**PF3D7_1464600 (Serine/threonine protein phosphatase UIS2, putative) in Plasmodium falciparum**

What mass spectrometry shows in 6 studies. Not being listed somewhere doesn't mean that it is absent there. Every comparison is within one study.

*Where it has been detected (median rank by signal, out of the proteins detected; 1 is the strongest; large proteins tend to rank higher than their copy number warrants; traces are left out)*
asexual blood stage (Plasmodium falciparum with Homo sapiens)  no. 410 of 5900 (1 study)
cultured cells (Plasmodium falciparum with Homo sapiens)  no. 270 of 2500 (1 study)
gametocytes  no. 370 of 4300 (1 study)
cultured cells  no. 700 of 3800 (2 studies, 340 to 1100)
stage V gametocytes  no. 950 of 2300 (1 study)

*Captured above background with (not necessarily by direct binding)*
anti-FLAG pull-downs from stage V gametocytes of Plasmodium falciparum NF54/iGP2 | Pfs230-FLAG pull-down vs wild-type (untagged) pull-down | 6.8-fold (n=3)